Cavia porcellus FLNA – Uncharacterized protein

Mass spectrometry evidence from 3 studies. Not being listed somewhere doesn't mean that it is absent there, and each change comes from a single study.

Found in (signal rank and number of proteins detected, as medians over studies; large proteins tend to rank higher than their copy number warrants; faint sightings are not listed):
choroid [rank 2 of 6700 (1 study)]
sclera [rank 8 of 6100 (1 study)]
retina [rank 48 of 6600 (1 study)]
cochlea [rank 47 of 1300 (1 study)]

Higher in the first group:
left ventricle free wall of guinea pig hearts; aortic constriction plus isoproterenol heart failure vs sham control: 1.5-fold (n=4)

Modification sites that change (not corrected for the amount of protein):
S2180 phosphorylation (XP_005000102.1): left ventricle free wall of guinea pig hearts; aortic constriction plus isoproterenol heart failure vs sham control: 1.3-fold lower (n=4)